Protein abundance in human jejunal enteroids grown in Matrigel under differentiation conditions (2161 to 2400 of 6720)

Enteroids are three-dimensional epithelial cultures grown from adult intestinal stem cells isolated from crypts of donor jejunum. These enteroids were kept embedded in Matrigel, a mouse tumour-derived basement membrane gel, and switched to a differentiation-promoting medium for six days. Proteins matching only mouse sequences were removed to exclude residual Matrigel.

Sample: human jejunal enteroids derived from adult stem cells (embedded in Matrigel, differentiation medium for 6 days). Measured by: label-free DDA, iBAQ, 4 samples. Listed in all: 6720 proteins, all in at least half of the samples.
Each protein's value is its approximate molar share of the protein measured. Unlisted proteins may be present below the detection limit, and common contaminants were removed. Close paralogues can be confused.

Gene	Accession	Name	Abundance (ppm)	Found in
RO60	P10155	RNA-binding protein RO60	41	4/4
UBE2Z	Q9H832	Ubiquitin-conjugating enzyme E2 Z	41	4/4
PHF5A	Q7RTV0	PHD finger-like domain-containing protein 5A	41	4/4
Rbx1	P62878	E3 ubiquitin-protein ligase RBX1	41	4/4
Tmco1	Q921L3	Calcium load-activated calcium channel	41	4/4
NAT10	Q9H0A0	RNA cytidine acetyltransferase	41	4/4
PSMD9	O00233	26S proteasome non-ATPase regulatory subunit 9	41	4/4
NEU1	Q99519	Sialidase-1	41	4/4
TNPO3	Q9Y5L0	Transportin-3	40	4/4
PATL1	Q86TB9	Protein PAT1 homolog 1	40	4/4
TSC22D1	Q15714	TSC22 domain family protein 1	40	4/4
STUB1	Q9UNE7	E3 ubiquitin-protein ligase CHIP	40	4/4
FAAH	O00519	Fatty-acid amide hydrolase 1	40	4/4
S100P	P25815	Protein S100-P	40	4/4
SLC27A3	Q5K4L6	Long-chain fatty acid transport protein 3	40	4/4
POLD2	P49005	DNA polymerase delta subunit 2	40	4/4
TES	Q9UGI8	Testin	40	4/4
PLXNB2	O15031	Plexin-B2	40	4/4
RRM1	P23921	Ribonucleoside-diphosphate reductase large subunit	40	4/4
NUCB1	Q02818	Nucleobindin-1	40	4/4
EIF5B	O60841	Eukaryotic translation initiation factor 5B	40	4/4
CCDC22	O60826	Coiled-coil domain-containing protein 22	40	4/4
FAF1	Q9UNN5	FAS-associated factor 1	40	4/4
PPP6R3	Q5H9R7	Serine/threonine-protein phosphatase 6 regulatory subunit 3	40	4/4
PRKACA	P17612	cAMP-dependent protein kinase catalytic subunit alpha	40	4/4
Msi2	Q920Q6	RNA-binding protein Musashi homolog 2	40	4/4
H6PD	O95479	GDH/6PGL endoplasmic bifunctional protein	40	4/4
ATP6V1H	Q9UI12	V-type proton ATPase subunit H	40	4/4
SRXN1	Q9BYN0	Sulfiredoxin-1	40	4/4
FBXO22	Q8NEZ5	F-box only protein 22	40	4/4
PARP10	Q53GL7	Protein mono-ADP-ribosyltransferase PARP10	40	4/4
TSNAX	Q99598	Translin-associated protein X	40	4/4
Rraga/Rragb	Q80X95	Ras-related GTP-binding protein A	40	4/4
Dcaf7	P61963	DDB1- and CUL4-associated factor 7	40	4/4
SDR39U1	Q9NRG7	Epimerase family protein SDR39U1	40	4/4
NDUFS6	O75380	NADH dehydrogenase [ubiquinone] iron-sulfur protein 6, mitochondrial	40	4/4
TRIM47	Q96LD4	E3 ubiquitin-protein ligase TRIM47	40	4/4
PPP1R2/PPP1R2B	P41236	Protein phosphatase inhibitor 2	40	4/4
POF1B	Q8WVV4	Protein POF1B	40	4/4
ELP3	Q9H9T3	Elongator complex protein 3	40	4/4
SCO1	O75880	Protein SCO1 homolog, mitochondrial	40	4/4
Cops2	P61202	COP9 signalosome complex subunit 2	39	4/4
WDR5	P61964	WD repeat-containing protein 5	39	4/4
SURF1	Q15526	Surfeit locus protein 1	39	4/4
C1orf122	Q6ZSJ8	Uncharacterized protein C1orf122	39	4/4
SNRNP40	Q96DI7	U5 small nuclear ribonucleoprotein 40 kDa protein	39	4/4
DENR	O43583	Density-regulated protein	39	4/4
SELENOF	O60613	Selenoprotein F	39	4/4
ABCC1	P33527	Multidrug resistance-associated protein 1	39	4/4
PRPSAP1	Q14558	Phosphoribosyl pyrophosphate synthase-associated protein 1	39	4/4
HYPK	Q9NX55	Huntingtin-interacting protein K	39	4/4
NRM	Q8IXM6	Nurim	39	4/4
SKIC2	Q15477	Superkiller complex protein 2	39	4/4
SNRPA	P09012	U1 small nuclear ribonucleoprotein A	39	4/4
DECR2	Q9NUI1	Peroxisomal 2,4-dienoyl-CoA reductase [(3E)-enoyl-CoA-producing]	39	4/4
NHSL3	Q9P206	NHS-like protein 3	39	4/4
EDC4	Q6P2E9	Enhancer of mRNA-decapping protein 4	39	4/4
TRIM3	O75382	Tripartite motif-containing protein 3	39	4/4
RHEB	Q15382	GTP-binding protein Rheb	39	4/4
DNAJA1	P31689	DnaJ homolog subfamily A member 1	39	4/4
CCDC124	Q96CT7	Coiled-coil domain-containing protein 124	39	4/4
ATPAF2	Q8N5M1	ATP synthase mitochondrial F1 complex assembly factor 2	39	4/4
CRIP1	P50238	Cysteine-rich protein 1	39	4/4
TRPM4	Q8TD43	Transient receptor potential cation channel subfamily M member 4	39	4/4
MRPL15	Q9P015	Large ribosomal subunit protein uL15m	39	4/4
Ppp4c	P97470	Serine/threonine-protein phosphatase 4 catalytic subunit	39	4/4
TSEN34	Q9BSV6	tRNA-splicing endonuclease subunit Sen34	39	4/4
HSBP1	O75506	Heat shock factor-binding protein 1	39	4/4
PTER	Q96BW5	N-acetyltaurine hydrolase	39	4/4
TXNIP	Q9H3M7	Thioredoxin-interacting protein	39	4/4
RBM12	Q9NTZ6	RNA-binding protein 12	39	4/4
ITGB6	P18564	Integrin beta-6	39	4/4
PDK1	Q15118	[Pyruvate dehydrogenase (acetyl-transferring)] kinase isozyme 1, mitochondrial	39	4/4
HINT2	Q9BX68	Adenosine 5'-monophosphoramidase HINT2	38	4/4
SPRYD4	Q8WW59	SPRY domain-containing protein 4	38	4/4
TOM1L1	O75674	TOM1-like protein 1	38	4/4
MYCBP	Q99417	c-Myc-binding protein	38	4/4
ATG7	O95352	Ubiquitin-like modifier-activating enzyme ATG7	38	4/4
FBLIM1	Q8WUP2	Filamin-binding LIM protein 1	38	4/4
AP5B1	Q2VPB7	AP-5 complex subunit beta-1	38	4/4
PEX6	Q13608	Peroxisomal ATPase PEX6	38	4/4
PTGR2	Q8N8N7	Prostaglandin reductase 2	38	4/4
PTGFRN	Q9P2B2	Prostaglandin F2 receptor negative regulator	38	4/4
FLAD1	Q8NFF5	FAD synthase	38	4/4
AIG1	Q9NVV5	Androgen-induced gene 1 protein	38	4/4
FAHD2A/FAHD2B	Q96GK7	Oxaloacetate tautomerase FAHD2A, mitochondrial	38	4/4
SULT1A1	P50225	Sulfotransferase 1A1	38	4/4
TBXAS1	P24557	Thromboxane-A synthase	38	4/4
NUP133	Q8WUM0	Nuclear pore complex protein Nup133	38	4/4
SH3BP1	Q9Y3L3	SH3 domain-binding protein 1	38	4/4
FAM234A	Q9H0X4	Protein FAM234A	38	4/4
MSH2	P43246	DNA mismatch repair protein Msh2	38	4/4
GPX4	P36969	Phospholipid hydroperoxide glutathione peroxidase GPX4	38	4/4
MFAP1	P55081	Microfibrillar-associated protein 1	38	4/4
ABCF1	Q8NE71	ATP-binding cassette sub-family F member 1	38	4/4
GALT	P07902	Galactose-1-phosphate uridylyltransferase	38	4/4
ATG3	Q9NT62	Ubiquitin-like-conjugating enzyme ATG3	38	4/4
CTNNBIP1	Q9NSA3	Beta-catenin-interacting protein 1	38	4/4
AP3D1	O14617	AP-3 complex subunit delta-1	38	4/4
MRPS30	Q9NP92	Large ribosomal subunit protein mL65	37	4/4
SLC27A1	Q6PCB7	Long-chain fatty acid transport protein 1	37	4/4
PTGR3	Q8N4Q0	Prostaglandin reductase 3	37	4/4
MYBBP1A	Q9BQG0	Myb-binding protein 1A	37	4/4
DKC1	O60832	H/ACA ribonucleoprotein complex subunit DKC1	37	4/4
BLOC1S4	Q9NUP1	Biogenesis of lysosome-related organelles complex 1 subunit 4	37	4/4
CIAPIN1	Q6FI81	Anamorsin	37	4/4
COPS5	Q92905	COP9 signalosome complex subunit 5	37	4/4
CLUH	O75153	Clustered mitochondria protein homolog	37	4/4
FLOT1	O75955	Flotillin-1	37	4/4
PAM16	Q9Y3D7	Mitochondrial import inner membrane translocase subunit TIM16	37	4/4
CHD4	Q14839	Chromodomain-helicase-DNA-binding protein 4	37	4/4
TSR2	Q969E8	Pre-rRNA-processing protein TSR2 homolog	37	4/4
GPA33	Q99795	Cell surface A33 antigen	37	4/4
RPA2	P15927	Replication protein A 32 kDa subunit	37	4/4
UBE2R2	Q712K3	Ubiquitin-conjugating enzyme E2 R2	37	4/4
TBL3	Q12788	Transducin beta-like protein 3	37	4/4
UBA5	Q9GZZ9	Ubiquitin-like modifier-activating enzyme 5	37	4/4
UGT1A10	Q9HAW8	UDP-glucuronosyltransferase 1A10	37	4/4
BRK1	Q8WUW1	Protein BRICK1	37	4/4
ARFIP2	P53365	Arfaptin-2	37	4/4
GATD1	Q8NB37	Glutamine amidotransferase-like class 1 domain-containing protein 1	37	4/4
DDX46	Q7L014	Probable ATP-dependent RNA helicase DDX46	37	4/4
CDK6	Q00534	Cyclin-dependent kinase 6	37	4/4
NDUFB7	P17568	NADH dehydrogenase [ubiquinone] 1 beta subcomplex subunit 7	37	4/4
AIP	O00170	AH receptor-interacting protein	37	4/4
LAS1L	Q9Y4W2	Ribosomal biogenesis protein LAS1L	37	4/4
RAD23A	P54725	UV excision repair protein RAD23 homolog A	37	4/4
MRPL10	Q7Z7H8	Large ribosomal subunit protein uL10m	37	4/4
PPIH	O43447	Peptidyl-prolyl cis-trans isomerase H	37	4/4
VAMP7	P51809	Vesicle-associated membrane protein 7	37	4/4
KTI12	Q96EK9	Protein KTI12 homolog	37	4/4
PRKRA	O75569	Interferon-inducible double-stranded RNA-dependent protein kinase activator A	37	4/4
DHX30	Q7L2E3	ATP-dependent RNA helicase DHX30	37	4/4
KRTCAP3	Q53RY4	Keratinocyte-associated protein 3	37	4/4
CCDC47	Q96A33	PAT complex subunit CCDC47	37	4/4
DFFA	O00273	DNA fragmentation factor subunit alpha	36	4/4
UQCC2	Q9BRT2	Ubiquinol-cytochrome c reductase complex assembly factor 2	36	4/4
CDK5RAP3	Q96JB5	CDK5 regulatory subunit-associated protein 3	36	4/4
TPP2	P29144	Tripeptidyl-peptidase 2	36	4/4
Polr2g	P62488	DNA-directed RNA polymerase II subunit RPB7	36	4/4
GALNT2	Q10471	Polypeptide N-acetylgalactosaminyltransferase 2	36	4/4
SLC30A1	Q9Y6M5	Proton-coupled zinc antiporter SLC30A1	36	4/4
MRPS25	P82663	Small ribosomal subunit protein mS25	36	4/4
RNF114	Q9Y508	E3 ubiquitin-protein ligase RNF114	36	4/4
RMDN1	Q96DB5	Regulator of microtubule dynamics protein 1	36	4/4
NPTN	Q9Y639	Neuroplastin	36	4/4
NUDCD1	Q96RS6	NudC domain-containing protein 1	36	4/4
PITPNA	Q00169	Phosphatidylinositol transfer protein alpha isoform	36	4/4
GSTM1	P09488	Glutathione S-transferase Mu 1	36	3/4
NCBP2	P52298	Nuclear cap-binding protein subunit 2	36	4/4
FLOT2	Q14254	Flotillin-2	36	4/4
DBR1	Q9UK59	Lariat debranching enzyme	36	4/4
YARS2	Q9Y2Z4	Tyrosine--tRNA ligase, mitochondrial	36	4/4
CD2BP2	O95400	CD2 antigen cytoplasmic tail-binding protein 2	36	4/4
CD2AP	Q9Y5K6	CD2-associated protein	36	4/4
MRPL19	P49406	Large ribosomal subunit protein bL19m	36	4/4
ILK	Q13418	Scaffold protein ILK	36	4/4
MAN2A1	Q16706	Alpha-mannosidase 2	36	4/4
ADAM15	Q13444	Disintegrin and metalloproteinase domain-containing protein 15	36	4/4
DYNC1LI1	Q9Y6G9	Cytoplasmic dynein 1 light intermediate chain 1	36	4/4
POLR1G	O15446	DNA-directed RNA polymerase I subunit RPA34	36	4/4
NUDT4	Q9NZJ9	Diphosphoinositol polyphosphate phosphohydrolase 2	36	4/4
PLAA	Q9Y263	Phospholipase A-2-activating protein	36	4/4
ELOVL5	Q9NYP7	Very long chain fatty acid elongase 5	36	4/4
RHOF	Q9HBH0	Rho-related GTP-binding protein RhoF	36	4/4
REG3A	Q06141	Regenerating islet-derived protein 3-alpha	36	3/4
PPP1R11	O60927	E3 ubiquitin-protein ligase PPP1R11	36	4/4
BROX	Q5VW32	BRO1 domain-containing protein BROX	36	4/4
TREX1	Q9NSU2	Three-prime repair exonuclease 1	36	4/4
LDLR	P01130	Low-density lipoprotein receptor	36	4/4
APP	P05067	Amyloid-beta precursor protein	36	4/4
ATP6V0A1	Q93050	V-type proton ATPase 116 kDa subunit a 1	36	4/4
Bud31	Q6PGH1	Protein BUD31 homolog	36	4/4
DCTN4	Q9UJW0	Dynactin subunit 4	36	4/4
TLCD1	Q96CP7	TLC domain-containing protein 1	35	4/4
RPP30	P78346	Ribonuclease P protein subunit p30	35	4/4
TIMM44	O43615	Mitochondrial import inner membrane translocase subunit TIM44	35	4/4
CNP	P09543	2',3'-cyclic-nucleotide 3'-phosphodiesterase	35	4/4
EMC8	O43402	ER membrane protein complex subunit 8	35	4/4
EPG5	Q9HCE0	Ectopic P granules protein 5 homolog	35	4/4
SEC14L2	O76054	SEC14-like protein 2	35	4/4
Napg	Q9CWZ7	Gamma-soluble NSF attachment protein	35	4/4
NCKIPSD	Q9NZQ3	NCK-interacting protein with SH3 domain	35	4/4
ELAC2	Q9BQ52	Zinc phosphodiesterase ELAC protein 2	35	4/4
GNL3	Q9BVP2	Guanine nucleotide-binding protein-like 3	35	4/4
CEMIP2	Q9UHN6	Cell surface hyaluronidase CEMIP2	35	4/4
SLC37A4	O43826	Glucose-6-phosphate exchanger SLC37A4	35	4/4
CHMP6	Q96FZ7	Charged multivesicular body protein 6	35	4/4
MRPS22	P82650	Small ribosomal subunit protein mS22	35	4/4
NOL6	Q9H6R4	Nucleolar protein 6	35	4/4
LSM7	Q9UK45	U6 snRNA-associated Sm-like protein LSm7	35	4/4
EXOSC3	Q9NQT5	Exosome complex component RRP40	35	4/4
NUDT19	A8MXV4	Acyl-coenzyme A diphosphatase NUDT19	35	4/4
NDUFA7	O95182	NADH dehydrogenase [ubiquinone] 1 alpha subcomplex subunit 7	35	4/4
SEPTIN10	Q9P0V9	Septin-10	35	4/4
Lsm12	Q9D0R8	Protein LSM12	35	4/4
STAT1	P42224	Signal transducer and activator of transcription 1-alpha/beta	35	4/4
PLA2G4A	P47712	Cytosolic phospholipase A2	35	4/4
NADK2	Q4G0N4	NAD kinase 2, mitochondrial	35	4/4
ACADSB	P45954	Short/branched chain specific acyl-CoA dehydrogenase, mitochondrial	35	4/4
CUL3	Q13618	Cullin-3	35	4/4
SGPL1	O95470	Sphingosine-1-phosphate lyase 1	35	4/4
PTCD3	Q96EY7	Small ribosomal subunit protein mS39	35	4/4
FUT2	Q10981	Galactoside alpha-(1,2)-fucosyltransferase 2	35	3/4
P3H1	Q32P28	Prolyl 3-hydroxylase 1	35	4/4
MRPL40	Q9NQ50	Large ribosomal subunit protein mL40	35	4/4
ICMT	O60725	Protein-S-isoprenylcysteine O-methyltransferase	35	4/4
PPP2R5D	Q14738	Serine/threonine-protein phosphatase 2A 56 kDa regulatory subunit delta isoform	35	4/4
GSDMA	Q96QA5	Gasdermin-A	35	4/4
MRPS35	P82673	Small ribosomal subunit protein mS35	35	4/4
SYTL1	Q8IYJ3	Synaptotagmin-like protein 1	35	4/4
USP9X	Q93008	Ubiquitin carboxyl-terminal hydrolase 9X	35	4/4
NUP205	Q92621	Nuclear pore complex protein Nup205	35	4/4
NOP9	Q86U38	Nucleolar protein 9	35	4/4
ADPGK	Q9BRR6	ADP-dependent glucokinase	34	4/4
DPP4	P27487	Dipeptidyl peptidase 4	34	4/4
Luc7l3	Q5SUF2	Luc7-like protein 3	34	4/4
SELENOO	Q9BVL4	Protein adenylyltransferase SelO, mitochondrial	34	4/4
YKT6	O15498	Synaptobrevin homolog YKT6	34	4/4
STAM	Q92783	Signal transducing adapter molecule 1	34	4/4
EPHB4	P54760	Ephrin type-B receptor 4	34	4/4
IFI30	P13284	Gamma-interferon-inducible lysosomal thiol reductase	34	4/4
HIP1R	O75146	Huntingtin-interacting protein 1-related protein	34	4/4
C14orf119	Q9NWQ9	Uncharacterized protein C14orf119	34	3/4
TMEM126A	Q9H061	Transmembrane protein 126A	34	4/4
MELTF	P08582	Melanotransferrin	34	4/4
RPRD1A	Q96P16	Regulation of nuclear pre-mRNA domain-containing protein 1A	34	4/4
RRP9	O43818	U3 small nucleolar RNA-interacting protein 2	34	4/4
INTS5	Q6P9B9	Integrator complex subunit 5	34	4/4
ATP6V1C1	P21283	V-type proton ATPase subunit C 1	34	4/4
AP3M1	Q9Y2T2	AP-3 complex subunit mu-1	34	4/4
NPC1	O15118	NPC intracellular cholesterol transporter 1	34	4/4
TJP3	O95049	Tight junction protein ZO-3	34	4/4
NAA10	P41227	N-alpha-acetyltransferase 10	34	4/4
GCLM	P48507	Glutamate--cysteine ligase regulatory subunit	34	4/4
AMPD2	Q01433	AMP deaminase 2	34	4/4
NUP54	Q7Z3B4	Nucleoporin p54	34	4/4
LAMA1	P25391	Laminin subunit alpha-1	34	4/4
DNAJA3	Q96EY1	DnaJ homolog subfamily A member 3, mitochondrial	34	4/4
C6orf47	O95873	Uncharacterized protein C6orf47	34	4/4